**NAGK N-acetyl-D-glucosamine kinase, Equus caballus**

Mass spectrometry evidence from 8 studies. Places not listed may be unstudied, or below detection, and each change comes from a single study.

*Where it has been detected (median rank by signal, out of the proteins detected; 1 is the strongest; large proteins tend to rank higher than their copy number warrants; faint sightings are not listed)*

synovial fluid | #370 of 670 (1 study)
myofibroblasts | #850 of 3200 (1 study)
endometrium | #720 of 2000 (1 study)
deep digital flexor tendon | #1400 of 3900 (1 study)
right atrium | #1400 of 3900 (2 studies, 1300 to 1600)
right ventricle | #1600 of 4600 (1 study)
common digital extensor tendon | #1500 of 3800 (1 study)
articular cartilage | #1400 of 3000 (1 study)
left ventricle | #1500 of 3600 (2 studies, 1200 to 1800)
left atrium | #1500 of 3100 (3 studies, 1300 to 1700)
superficial digital flexor tendon | #1800 of 4600 (1 study)